DDX39A (DExD-box helicase 39A), Sus scrofa

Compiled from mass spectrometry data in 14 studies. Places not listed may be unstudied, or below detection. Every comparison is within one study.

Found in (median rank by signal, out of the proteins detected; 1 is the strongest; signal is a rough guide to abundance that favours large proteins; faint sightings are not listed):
* pancreatic ductal organoids	no. 310 of 8300 (1 study)
* duodenum	no. 440 of 3500 (1 study)
* distal colon	no. 480 of 3200 (1 study)
* ileum	no. 520 of 3300 (1 study)
* cecum	no. 540 of 3500 (1 study)
* jejunum	no. 580 of 3500 (1 study)
* stomach pylorus	no. 570 of 3000 (1 study)
* proximal colon	no. 910 of 3500 (1 study)
* peripheral blood mononuclear cells	no. 960 of 2800 (1 study)
* pituitary gland	no. 1600 of 6400 (1 study)
* stomach fundus	no. 980 of 2400 (1 study)
* IPEC-J2 cells	no. 1000 of 2000 (1 study)
* IPEC-J2 cells (Sus scrofa with Salmonella enterica)	no. 1200 of 2100 (1 study)
* granulosa cells	no. 1700 of 4300 (1 study)
* endometrium	no. 2300 of 5100 (1 study)
* longissimus dorsi muscle	no. 2300 of 5100 (1 study)
* airway leukocytes	no. 1600 of 2400 (1 study)
* liver	no. 2800 of 5600 (1 study)
* pancreas	no. 3100 of 6500 (2 studies, 2400 to 3800)
* anterior pituitary cells	no. 3100 of 6400 (1 study)
* lung	no. 3100 of 6100 (1 study)